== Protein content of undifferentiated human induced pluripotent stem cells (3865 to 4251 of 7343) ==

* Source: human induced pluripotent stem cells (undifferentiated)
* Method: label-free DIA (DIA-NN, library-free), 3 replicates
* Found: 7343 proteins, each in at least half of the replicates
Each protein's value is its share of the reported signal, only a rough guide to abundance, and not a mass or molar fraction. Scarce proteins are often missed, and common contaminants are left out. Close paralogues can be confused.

SLC12A7 (Solute carrier family 12 member 7): 17 ppm; ADPRS (ADP-ribosylhydrolase ARH3): 17 ppm; MRPS10 (Small ribosomal subunit protein uS10m): 17 ppm; KDM3A (Lysine-specific demethylase 3A): 17 ppm; SRCAP (Helicase SRCAP): 17 ppm; DAPK1 (Death-associated protein kinase 1): 17 ppm; POM121C/POM121 (Nuclear envelope pore membrane protein POM 121C): 17 ppm; NSD1 (Histone-lysine N-methyltransferase, H3 lysine-36 specific): 17 ppm; HEATR5B (HEAT repeat-containing protein 5B): 17 ppm; ORC6 (Origin recognition complex subunit 6): 17 ppm; UBR2 (E3 ubiquitin-protein ligase UBR2): 17 ppm; MTFMT (Methionyl-tRNA formyltransferase, mitochondrial): 17 ppm; CCNT2 (Cyclin-T2): 17 ppm.
RAD17 (Cell cycle checkpoint protein RAD17): 17 ppm; SMAD2 (Mothers against decapentaplegic homolog 2): 17 ppm; UBA5 (Ubiquitin-like modifier-activating enzyme 5): 17 ppm; SLC30A7 (Zinc transporter 7): 17 ppm; SAP130 (Histone deacetylase complex subunit SAP130): 17 ppm; CUTC (Copper homeostasis protein cutC homolog): 17 ppm; INTS15 (Integrator complex subunit 15): 17 ppm; PIP4K2B (Phosphatidylinositol 5-phosphate 4-kinase type-2 beta): 17 ppm; ARFGAP2 (ADP-ribosylation factor GTPase-activating protein 2): 17 ppm; PRRC2B (Protein PRRC2B): 17 ppm; GMPR2 (GMP reductase 2): 17 ppm; MBTD1 (MBT domain-containing protein 1): 17 ppm; CISD1 (CDGSH iron-sulfur domain-containing protein 1): 17 ppm.
MAEA (E3 ubiquitin-protein transferase MAEA): 16 ppm; LYPLAL1 (Lysophospholipase-like protein 1): 16 ppm; RPUSD2 (Pseudouridylate synthase RPUSD2): 16 ppm; AKAP1 (A-kinase anchor protein 1, mitochondrial): 16 ppm; SLC27A2 (Long-chain fatty acid transport protein 2): 16 ppm; ABAT (4-aminobutyrate aminotransferase, mitochondrial): 16 ppm; FBXL6 (F-box/LRR-repeat protein 6): 16 ppm; PASK (PAS domain-containing serine/threonine-protein kinase): 16 ppm; MED4 (Mediator of RNA polymerase II transcription subunit 4): 16 ppm; LIN7A/LIN7C (Protein lin-7 homolog A): 16 ppm; CTDSPL2 (CTD small phosphatase-like protein 2): 16 ppm; MMGT1 (ER membrane protein complex subunit 5): 16 ppm; PDCL (Phosducin-like protein): 16 ppm.
L1CAM (Neural cell adhesion molecule L1): 16 ppm; LPAR2 (Lysophosphatidic acid receptor 2): 16 ppm; MYO9A (Unconventional myosin-IXa): 16 ppm; SMARCD3/SMARCD2/SMARCD1 (SWI/SNF-related matrix-associated actin-dependent regulator of chromatin subfamily D member 3): 16 ppm; CEP192 (Centrosomal protein of 192 kDa): 16 ppm; TRAF4 (TNF receptor-associated factor 4): 16 ppm; TRAPPC8 (Trafficking protein particle complex subunit 8): 16 ppm; TRIP6 (Thyroid receptor-interacting protein 6): 16 ppm; CMBL (Carboxymethylenebutenolidase homolog): 16 ppm; GMPPA (Mannose-1-phosphate guanylyltransferase regulatory subunit alpha): 16 ppm; COPS6 (COP9 signalosome complex subunit 6): 16 ppm; METTL16 (RNA N(6)-adenosine-methyltransferase METTL16): 16 ppm; CAT (Catalase): 16 ppm.
PLOD2 (Procollagen-lysine,2-oxoglutarate 5-dioxygenase 2): 16 ppm; RAB4A (Ras-related protein Rab-4A): 16 ppm; SRSF12 (Serine/arginine-rich splicing factor 12): 16 ppm; WNK3 (Serine/threonine-protein kinase WNK3): 16 ppm; PEX14 (Peroxisomal membrane protein PEX14): 16 ppm; RPS27L (Ribosomal protein eS27-like): 16 ppm; TRIM65 (E3 ubiquitin-protein ligase TRIM65): 16 ppm; MB21D2 (Nucleotidyltransferase MB21D2): 16 ppm; PHKA2 (Phosphorylase b kinase regulatory subunit alpha, liver isoform): 16 ppm; FARS2 (Phenylalanine--tRNA ligase, mitochondrial): 16 ppm; SLC27A3 (Long-chain fatty acid transport protein 3): 16 ppm; FBXO22 (F-box only protein 22): 16 ppm; SMG9 (Nonsense-mediated mRNA decay factor SMG9): 16 ppm.
PTPN23 (Tyrosine-protein phosphatase non-receptor type 23): 16 ppm; SLC25A19 (Mitochondrial thiamine pyrophosphate carrier): 16 ppm; MCRS1 (Microspherule protein 1): 16 ppm; NHERF2 (Na(+)/H(+) exchange regulatory cofactor NHE-RF2): 16 ppm; BTD (Biotinidase): 16 ppm; NT5C (5'(3')-deoxyribonucleotidase, cytosolic type): 16 ppm; RNASEH1 (Ribonuclease H1): 16 ppm; RCOR3/RCOR1 (REST corepressor 3): 16 ppm; KIAA1671 (Uncharacterized protein KIAA1671): 16 ppm; RPS6KA3/RPS6KA1 (Ribosomal protein S6 kinase alpha-3): 16 ppm; ATG9A (Autophagy-related protein 9A): 16 ppm; RIOK1 (Serine/threonine-protein kinase RIO1): 16 ppm; OLFML3 (Olfactomedin-like protein 3): 16 ppm.
KIF15 (Kinesin-like protein KIF15): 16 ppm; MGMT (Methylated-DNA--protein-cysteine methyltransferase): 16 ppm; C1GALT1C1 (C1GALT1-specific chaperone 1): 16 ppm; HYCC1 (Hyccin): 16 ppm; RXRA/RXRB (Retinoic acid receptor RXR-alpha): 16 ppm; FSD1 (Fibronectin type III and SPRY domain-containing protein 1): 16 ppm; DLG4/DLG1/DLG2 (Disks large homolog 4): 16 ppm; ATG101 (Autophagy-related protein 101): 16 ppm; SUV39H2 (Histone-lysine N-methyltransferase SUV39H2): 16 ppm; ZNF516 (Zinc finger protein 516): 16 ppm; ACYP1 (Acylphosphatase-1): 16 ppm; WDR4 (tRNA (guanine-N(7)-)-methyltransferase non-catalytic subunit WDR4): 16 ppm; RABAC1 (Prenylated Rab acceptor protein 1): 16 ppm.
RAB3D (Ras-related protein Rab-3D): 16 ppm; RNASEH2A (Ribonuclease H2 subunit A): 16 ppm; ZNF346 (Zinc finger protein 346): 16 ppm; EXOC1 (Exocyst complex component 1): 16 ppm; NFATC2IP (NFATC2-interacting protein): 16 ppm; DHX40 (Probable ATP-dependent RNA helicase DHX40): 16 ppm; USP15 (Ubiquitin carboxyl-terminal hydrolase 15): 16 ppm; DBR1 (Lariat debranching enzyme): 16 ppm; DPYSL4 (Dihydropyrimidinase-related protein 4): 16 ppm; LANCL2 (LanC-like protein 2): 16 ppm; RAB38/RAB32 (Ras-related protein Rab-38): 16 ppm; DENND11 (DENN domain-containing protein 11): 16 ppm; RPP25L (Ribonuclease P protein subunit p25-like protein): 16 ppm.
TMEM164 (Transmembrane protein 164): 16 ppm; TYW1 (S-adenosyl-L-methionine-dependent tRNA 4-demethylwyosine synthase TYW1): 16 ppm; PTPRG (Receptor-type tyrosine-protein phosphatase gamma): 16 ppm; STK11 (Serine/threonine-protein kinase STK11): 16 ppm; PTP4A2/PTP4A1 (Protein tyrosine phosphatase type IVA 2): 16 ppm; GBE1 (1,4-alpha-glucan-branching enzyme): 16 ppm; INO80 (Chromatin-remodeling ATPase INO80): 16 ppm; CCDC86 (Coiled-coil domain-containing protein 86): 16 ppm; UBE2A (Ubiquitin-conjugating enzyme E2 A): 16 ppm; ENSA (Alpha-endosulfine): 16 ppm; BIN3 (Bridging integrator 3): 16 ppm; TARBP2 (RISC-loading complex subunit TARBP2): 16 ppm; ARMC8 (Armadillo repeat-containing protein 8): 16 ppm.
CMTR1 (Cap-specific mRNA (nucleoside-2'-O-)-methyltransferase 1): 16 ppm; SNX8 (Sorting nexin-8): 16 ppm; SNX9 (Sorting nexin-9): 16 ppm; DOCK1 (Dedicator of cytokinesis protein 1): 16 ppm; TPMT (Thiopurine S-methyltransferase): 16 ppm; UBE2H (Ubiquitin-conjugating enzyme E2 H): 16 ppm; TMEM168 (Transmembrane protein 168): 16 ppm; VPS50 (Syndetin): 16 ppm; CCDC117 (Coiled-coil domain-containing protein 117): 16 ppm; AXL (Tyrosine-protein kinase receptor UFO): 16 ppm; ECD (Protein ecdysoneless homolog): 16 ppm; TMEM259 (Membralin): 16 ppm; CHMP7 (Charged multivesicular body protein 7): 15 ppm.
SDF2 (Stromal cell-derived factor 2): 15 ppm; DNPEP (Aspartyl aminopeptidase): 15 ppm; POLR3C (DNA-directed RNA polymerase III subunit RPC3): 15 ppm; NECAP2 (Adaptin ear-binding coat-associated protein 2): 15 ppm; ACOX3 (Peroxisomal acyl-coenzyme A oxidase 3): 15 ppm; RUSF1 (RUS family member 1): 15 ppm; NUDT3 (Diphosphoinositol polyphosphate phosphohydrolase 1): 15 ppm; BASP1 (Brain acid soluble protein 1): 15 ppm; PANK1/PANK3 (Pantothenate kinase 1): 15 ppm; FBLIM1 (Filamin-binding LIM protein 1): 15 ppm; KLHDC4 (Kelch domain-containing protein 4): 15 ppm; CEMIP2 (Cell surface hyaluronidase CEMIP2): 15 ppm; AKR1B15/AKR1B1 (Aldo-keto reductase family 1 member B15): 15 ppm.
RALB (Ras-related protein Ral-B): 15 ppm; ARHGAP35 (Rho GTPase-activating protein 35): 15 ppm; IGSF8 (Immunoglobulin superfamily member 8): 15 ppm; MSANTD2 (Myb/SANT-like DNA-binding domain-containing protein 2): 15 ppm; RPTOR (Regulatory-associated protein of mTOR): 15 ppm; ACVR2A/ACVR2B (Activin receptor type-2A): 15 ppm; SH2D5 (SH2 domain-containing protein 5): 15 ppm; TAF5 (Transcription initiation factor TFIID subunit 5): 15 ppm; DGLUCY (D-glutamate cyclase, mitochondrial): 15 ppm; BCL7C (B-cell CLL/lymphoma 7 protein family member C): 15 ppm; STX17 (Syntaxin-17): 15 ppm; CRAT (Carnitine O-acetyltransferase): 15 ppm; ZFPL1 (Zinc finger protein-like 1): 15 ppm.
ASF1B (Histone chaperone ASF1B): 15 ppm; VAMP3 (Vesicle-associated membrane protein 3): 15 ppm; FKBP15 (FK506-binding protein 15): 15 ppm; OIP5 (Protein Mis18-beta): 15 ppm; GIPC1 (PDZ domain-containing protein GIPC1): 15 ppm; AP3B2 (AP-3 complex subunit beta-2): 15 ppm; PKP2 (Plakophilin-2): 15 ppm; DCLK1 (Serine/threonine-protein kinase DCLK1): 15 ppm; MTERF3 (Transcription termination factor 3, mitochondrial): 15 ppm; LIMS1 (LIM and senescent cell antigen-like-containing domain protein 1): 15 ppm; GLMP (Glycosylated lysosomal membrane protein): 15 ppm; AARSD1 (Alanyl-tRNA editing protein Aarsd1): 15 ppm; GTF2H4 (General transcription factor IIH subunit 4): 15 ppm.
SKP1 (S-phase kinase-associated protein 1): 15 ppm; EIF2D (Eukaryotic translation initiation factor 2D): 15 ppm; DUSP23 (Dual specificity protein phosphatase 23): 15 ppm; MBLAC2 (Acyl-coenzyme A thioesterase MBLAC2): 15 ppm; STAU2 (Double-stranded RNA-binding protein Staufen homolog 2): 15 ppm; CDK6 (Cyclin-dependent kinase 6): 15 ppm; SRPK2 (SRSF protein kinase 2): 15 ppm; WDR24 (GATOR2 complex protein WDR24): 15 ppm; NCOR1 (Nuclear receptor corepressor 1): 15 ppm; COL14A1 (Collagen alpha-1(XIV) chain): 15 ppm; TPD52 (Tumor protein D52): 15 ppm; MCAM (Cell surface glycoprotein MUC18): 15 ppm; DPYSL5 (Dihydropyrimidinase-related protein 5): 15 ppm.
ALG12 (Dol-P-Man:Man(7)GlcNAc(2)-PP-Dol alpha-1,6-mannosyltransferase): 15 ppm; RALGAPB (Ral GTPase-activating protein subunit beta): 15 ppm; ANKRD28 (Serine/threonine-protein phosphatase 6 regulatory ankyrin repeat subunit A): 15 ppm; RAB31 (Ras-related protein Rab-31): 15 ppm; SLC26A6 (Solute carrier family 26 member 6): 15 ppm; CIAPIN1 (Anamorsin): 15 ppm; MED19 (Mediator of RNA polymerase II transcription subunit 19): 15 ppm; MPP2 (MAGUK p55 subfamily member 2): 15 ppm; DVL2 (Segment polarity protein dishevelled homolog DVL-2): 15 ppm; SLC66A3 (Solute carrier family 66 member 3): 15 ppm; FMR1 (Fragile X messenger ribonucleoprotein 1): 15 ppm; TMEM160 (Transmembrane protein 160): 15 ppm; TMED3 (Transmembrane emp24 domain-containing protein 3): 15 ppm.
TRAPPC11 (Trafficking protein particle complex subunit 11): 15 ppm; FOCAD (Focadhesin): 15 ppm; BARGIN/SH3BP1 (Bargin): 15 ppm; USF1/USF2 (Upstream stimulatory factor 1): 15 ppm; ZNF280C (Zinc finger protein 280C): 15 ppm; TAP1 (Antigen peptide transporter 1): 15 ppm; VWA5A (von Willebrand factor A domain-containing protein 5A): 15 ppm; IDO1 (Indoleamine 2,3-dioxygenase 1): 15 ppm; ELP2 (Elongator complex protein 2): 15 ppm; FBXO38 (F-box only protein 38): 15 ppm; TMEM14B (Transmembrane protein 14B): 15 ppm; SLC27A4 (Long-chain fatty acid transport protein 4): 15 ppm; VPS72 (Vacuolar protein sorting-associated protein 72 homolog): 15 ppm.
INPP5F (Phosphatidylinositide phosphatase SAC2): 15 ppm; CAMK2G (Calcium/calmodulin-dependent protein kinase type II subunit gamma): 15 ppm; CNTNAP1 (Contactin-associated protein 1): 15 ppm; UTP11 (Probable U3 small nucleolar RNA-associated protein 11): 15 ppm; WDR45B (WD repeat domain phosphoinositide-interacting protein 3): 15 ppm; REEP5 (Receptor expression-enhancing protein 5): 15 ppm; WASL (Actin nucleation-promoting factor WASL): 15 ppm; HOMER1 (Homer protein homolog 1): 15 ppm; COX11 (Cytochrome c oxidase assembly protein COX11, mitochondrial): 15 ppm; DHX34 (Probable ATP-dependent RNA helicase DHX34): 15 ppm; CYP26A1 (Cytochrome P450 26A1): 15 ppm; SPAST (Spastin): 15 ppm; MOCS1 (Molybdenum cofactor biosynthesis protein 1): 15 ppm.
MCAT (Malonyl-CoA-acyl carrier protein transacylase, mitochondrial): 15 ppm; BAIAP2 (BAR/IMD domain-containing adapter protein 2): 15 ppm; RMND1 (Required for meiotic nuclear division protein 1 homolog): 15 ppm; DNAJB12 (DnaJ homolog subfamily B member 12): 15 ppm; GAN (Gigaxonin): 15 ppm; TRIM26 (Tripartite motif-containing protein 26): 15 ppm; ARG1 (Arginase-1): 15 ppm; ANAPC2 (Anaphase-promoting complex subunit 2): 15 ppm; TMLHE (Trimethyllysine dioxygenase, mitochondrial): 15 ppm; AP1S2 (AP-1 complex subunit sigma-2): 15 ppm; TNC (Tenascin): 15 ppm; EEA1 (Early endosome antigen 1): 15 ppm; BRAT1 (Integrator complex assembly factor BRAT1): 15 ppm.
ARFRP1 (ADP-ribosylation factor-related protein 1): 15 ppm; HIC2 (Hypermethylated in cancer 2 protein): 15 ppm; NCOR2 (Nuclear receptor corepressor 2): 15 ppm; RBM47 (RNA-binding protein 47): 15 ppm; SESN2 (Sestrin-2): 15 ppm; CPS1 (Carbamoyl-phosphate synthase [ammonia], mitochondrial): 15 ppm; NCK1 (SH2/SH3 adapter protein NCK1): 15 ppm; GGA2 (ADP-ribosylation factor-binding protein GGA2): 15 ppm; ASCC2 (Activating signal cointegrator 1 complex subunit 2): 15 ppm; MORC3 (MORC family CW-type zinc finger protein 3): 15 ppm; TCAF1 (TRPM8 channel-associated factor 1): 15 ppm; METTL15 (12S rRNA N(4)-cytidine methyltransferase METTL15): 15 ppm; CDV3 (Protein CDV3 homolog): 15 ppm.
KIAA1217 (Sickle tail protein homolog): 15 ppm; NAV1 (Neuron navigator 1): 15 ppm; BANP (Protein BANP): 15 ppm; FAM76B/FAM76A (Protein FAM76B): 15 ppm; SLC30A1 (Proton-coupled zinc antiporter SLC30A1): 14 ppm; C17orf75 (Protein Njmu-R1): 14 ppm; TUSC3 (Dolichyl-diphosphooligosaccharide--protein glycosyltransferase subunit TUSC3): 14 ppm; MZT2B/MZT2A (Mitotic-spindle organizing protein 2B): 14 ppm; NEU1 (Sialidase-1): 14 ppm; CALB1 (Calbindin): 14 ppm; TNFRSF10B (Tumor necrosis factor receptor superfamily member 10B): 14 ppm; CWF19L1 (CWF19-like protein 1): 14 ppm; ITPR3 (Inositol 1,4,5-trisphosphate-gated calcium channel ITPR3): 14 ppm.
FNTA (Protein farnesyltransferase/geranylgeranyltransferase type-1 subunit alpha): 14 ppm; TBC1D5 (TBC1 domain family member 5): 14 ppm; SHISA2 (Protein shisa-2 homolog): 14 ppm; PPIP5K2 (Inositol hexakisphosphate and diphosphoinositol-pentakisphosphate kinase 2): 14 ppm; CAP2 (Adenylyl cyclase-associated protein 2): 14 ppm; RIPOR1 (Rho family-interacting cell polarization regulator 1): 14 ppm; PXN (Paxillin): 14 ppm; IGSF1 (Immunoglobulin superfamily member 1): 14 ppm; WDR6 (tRNA (34-2'-O)-methyltransferase regulator WDR6): 14 ppm; UNC93B1 (Protein unc-93 homolog B1): 14 ppm; LTV1 (Protein LTV1 homolog): 14 ppm; SLC38A1 (Sodium-coupled neutral amino acid symporter 1): 14 ppm; CDK4 (Cyclin-dependent kinase 4): 14 ppm.
RRAGA (Ras-related GTP-binding protein A): 14 ppm; POU2F1 (POU domain, class 2, transcription factor 1): 14 ppm; ERI1 (3'-5' exoribonuclease 1): 14 ppm; MAVS (Mitochondrial antiviral-signaling protein): 14 ppm; ITGA2 (Integrin alpha-2): 14 ppm; ATM (Serine-protein kinase ATM): 14 ppm; B4GAT1 (Beta-1,4-glucuronyltransferase 1): 14 ppm; SARDH (Sarcosine dehydrogenase, mitochondrial): 14 ppm; MICU2 (Calcium uptake protein 2, mitochondrial): 14 ppm; STAT5B (Signal transducer and activator of transcription 5B): 14 ppm; FBXL12 (F-box/LRR-repeat protein 12): 14 ppm; DUS3L (tRNA-dihydrouridine(47) synthase [NAD(P)(+)]-like): 14 ppm; EPHA2 (Ephrin type-A receptor 2): 14 ppm.
MYL9 (Myosin regulatory light polypeptide 9): 14 ppm; KIAA2013 (Uncharacterized protein KIAA2013): 14 ppm; RIMOC1 (RAB7A-interacting MON1-CCZ1 complex subunit 1): 14 ppm; CACHD1 (VWFA and cache domain-containing protein 1): 14 ppm; ARMH3 (Armadillo-like helical domain-containing protein 3): 14 ppm; HERC4 (Probable E3 ubiquitin-protein ligase HERC4): 14 ppm; BCAS2 (Pre-mRNA-splicing factor SPF27): 14 ppm; CNPY4 (Protein canopy homolog 4): 14 ppm; MAP2K3 (Dual specificity mitogen-activated protein kinase kinase 3): 14 ppm; RHOG (Rho-related GTP-binding protein RhoG): 14 ppm; ARL6IP6 (ADP-ribosylation factor-like protein 6-interacting protein 6): 14 ppm; GOLGA5 (Golgin subfamily A member 5): 14 ppm; SH3GLB2 (Endophilin-B2): 14 ppm.
LIMK2 (LIM domain kinase 2): 14 ppm; MMAB (Corrinoid adenosyltransferase MMAB): 14 ppm; USP32 (Ubiquitin carboxyl-terminal hydrolase 32): 14 ppm; MAPK3 (Mitogen-activated protein kinase 3): 14 ppm; SUDS3 (Sin3 histone deacetylase corepressor complex component SDS3): 14 ppm; PLXNB1 (Plexin-B1): 14 ppm; FAIM (Fas apoptotic inhibitory molecule 1): 14 ppm; TTF1 (Transcription termination factor 1): 14 ppm; CIP2A (Protein CIP2A): 14 ppm; GATD1 (Glutamine amidotransferase-like class 1 domain-containing protein 1): 14 ppm; BCOR (BCL-6 corepressor): 14 ppm; CCNL2 (Cyclin-L2): 14 ppm; HOOK1 (Protein Hook homolog 1): 14 ppm.
BAK1 (Bcl-2 homologous antagonist/killer): 14 ppm; SUPT20H (Transcription factor SPT20 homolog): 14 ppm; LHPP (Phospholysine phosphohistidine inorganic pyrophosphate phosphatase): 14 ppm; ITPR2 (Inositol 1,4,5-trisphosphate-gated calcium channel ITPR2): 14 ppm; TIMM29 (Mitochondrial import inner membrane translocase subunit Tim29): 14 ppm; SLC39A10 (Zinc transporter ZIP10): 14 ppm; GDE1 (Glycerophosphodiester phosphodiesterase 1): 14 ppm; SNX24 (Sorting nexin-24): 14 ppm; PIGG (GPI ethanolamine phosphate transferase 2, catalytic subunit): 14 ppm; TONSL (Tonsoku-like protein): 14 ppm; PCGF1 (Polycomb group RING finger protein 1): 14 ppm; WEE1 (Wee1-like protein kinase): 14 ppm; MAP2K7 (Dual specificity mitogen-activated protein kinase kinase 7): 14 ppm.
ZSCAN10 (Zinc finger and SCAN domain-containing protein 10): 14 ppm; CARS2 (Probable cysteine--tRNA ligase, mitochondrial): 14 ppm; FERMT1 (Fermitin family homolog 1): 14 ppm; UQCC2 (Ubiquinol-cytochrome c reductase complex assembly factor 2): 14 ppm; RRP8 (Ribosomal RNA-processing protein 8): 14 ppm; HELZ (Probable helicase with zinc finger domain): 14 ppm; COG4 (Conserved oligomeric Golgi complex subunit 4): 14 ppm; EYA3 (Protein phosphatase EYA3): 14 ppm; NCBP2AS2 (Protein NCBP2AS2): 14 ppm; RAB43 (Ras-related protein Rab-43): 14 ppm; CAMSAP3 (Calmodulin-regulated spectrin-associated protein 3): 14 ppm; MIX23 (Protein MIX23): 14 ppm; CABIN1 (Calcineurin-binding protein cabin-1): 14 ppm.
LGALS7 (Galectin-7): 14 ppm; RINT1 (RAD50-interacting protein 1): 14 ppm; VCPIP1 (Deubiquitinating protein VCPIP1): 14 ppm; RBM23 (Probable RNA-binding protein 23): 14 ppm; GRB10 (Growth factor receptor-bound protein 10): 14 ppm; GPC3 (Glypican-3): 14 ppm; OCRL (Inositol polyphosphate 5-phosphatase OCRL): 14 ppm; SPAG9 (C-Jun-amino-terminal kinase-interacting protein 4): 14 ppm; ZNF644 (Zinc finger protein 644): 14 ppm; OSBPL10 (Oxysterol-binding protein-related protein 10): 14 ppm; DECR2 (Peroxisomal 2,4-dienoyl-CoA reductase [(3E)-enoyl-CoA-producing]): 14 ppm; ATPAF2 (ATP synthase mitochondrial F1 complex assembly factor 2): 14 ppm; TTC5 (Tetratricopeptide repeat protein 5): 14 ppm.
MEMO1 (Protein MEMO1): 14 ppm; CCNA2 (Cyclin-A2): 14 ppm; BRD8 (Bromodomain-containing protein 8): 14 ppm; TOR1B (Torsin-1B): 14 ppm; TRAPPC6B (Trafficking protein particle complex subunit 6B): 14 ppm; SENP2 (Sentrin-specific protease 2): 14 ppm; STK11IP (Serine/threonine-protein kinase 11-interacting protein): 14 ppm; SIAE (Sialate O-acetylesterase): 14 ppm; FAM111B (Serine protease FAM111B): 14 ppm; SNX33 (Sorting nexin-33): 14 ppm; TGIF1 (Homeobox protein TGIF1): 14 ppm; NDUFAF1 (Complex I intermediate-associated protein 30, mitochondrial): 14 ppm; RNASET2 (Ribonuclease T2): 14 ppm.
NDUFAF3 (NADH dehydrogenase [ubiquinone] 1 alpha subcomplex assembly factor 3): 14 ppm; VMP1 (Vacuole membrane protein 1): 14 ppm; ETFDH (Electron transfer flavoprotein-ubiquinone oxidoreductase, mitochondrial): 14 ppm; GSTM1 (Glutathione S-transferase Mu 1): 13 ppm, found in 2 of 3; SRGAP2/SRGAP1 (SLIT-ROBO Rho GTPase-activating protein 2): 13 ppm; SORBS3 (Vinexin): 13 ppm; CDC25C (M-phase inducer phosphatase 3): 13 ppm; FKBP14 (Peptidyl-prolyl cis-trans isomerase FKBP14): 13 ppm; DGAT1 (Diacylglycerol O-acyltransferase 1): 13 ppm; KMT2B (Histone-lysine N-methyltransferase 2B): 13 ppm; ROCK1 (Rho-associated protein kinase 1): 13 ppm; IVNS1ABP (Influenza virus NS1A-binding protein): 13 ppm; FLT1 (Vascular endothelial growth factor receptor 1): 13 ppm.
GATAD2B (Transcriptional repressor p66-beta): 13 ppm; BARD1 (BRCA1-associated RING domain protein 1): 13 ppm; AP3S2 (AP-3 complex subunit sigma-2): 13 ppm; USP13 (Ubiquitin carboxyl-terminal hydrolase 13): 13 ppm; ECHDC3 (Enoyl-CoA hydratase domain-containing protein 3, mitochondrial): 13 ppm; CEP131 (Centrosomal protein of 131 kDa): 13 ppm; SCAP (Sterol regulatory element-binding protein cleavage-activating protein): 13 ppm; CHD1L (Chromodomain-helicase-DNA-binding protein 1-like): 13 ppm; HGS (Hepatocyte growth factor-regulated tyrosine kinase substrate): 13 ppm; ARHGAP19 (Rho GTPase-activating protein 19): 13 ppm.